Title: PF3D7_1315300 Uncharacterized protein in Plasmodium falciparum

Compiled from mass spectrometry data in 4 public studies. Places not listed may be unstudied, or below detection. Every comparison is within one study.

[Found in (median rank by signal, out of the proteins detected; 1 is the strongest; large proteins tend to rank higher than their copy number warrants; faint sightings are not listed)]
gametocytes | #1300 of 4300 (1 study)
cultured cells (Plasmodium falciparum with Homo sapiens) | #1600 of 2500 (1 study)
cultured cells | #2100 of 3800 (2 studies, 2000 to 2200)

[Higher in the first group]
GID1 knockout vs wild type — Plasmodium falciparum parasites in cultured human red blood cells, whole cell lysate — 1.7-fold (n=5)
GID2 knockout vs wild type — Plasmodium falciparum parasites in cultured human red blood cells, whole cell lysate — 2.3-fold (n=5)
GD1 knockout vs wild type, day 5 — Plasmodium falciparum gametocytes in cultured human red blood cells — 1.5-fold (n=5)

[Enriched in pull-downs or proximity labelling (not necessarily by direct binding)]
PhIL1-BirA-GFP with biotin vs wild-type 3D7 with biotin — streptavidin pull-downs from Plasmodium falciparum PfPhIL1-BirA-GFP blood-stage parasites vs streptavidin pull-downs from Plasmodium falciparum 3D7 blood-stage parasites — 3.4-fold (n=2)